# PF3D7_1022800, 4-hydroxy-3-methylbut-2-en-1-yl diphosphate synthase (ferredoxin), chloroplastic in Plasmodium falciparum

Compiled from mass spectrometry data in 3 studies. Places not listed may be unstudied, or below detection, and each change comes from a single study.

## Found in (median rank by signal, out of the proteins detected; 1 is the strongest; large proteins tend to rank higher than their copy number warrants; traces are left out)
- asexual blood stage (Plasmodium falciparum with Homo sapiens)	no. 2500 of 5900 (1 study)
- gametocytes	no. 2200 of 4300 (1 study)
- cultured cells	no. 2500 of 3900 (2 studies, 2200 to 2700)

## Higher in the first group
- GD1 knockout vs wild type, day 5, in Plasmodium falciparum gametocytes in cultured human red blood cells: 1.5× (n=5)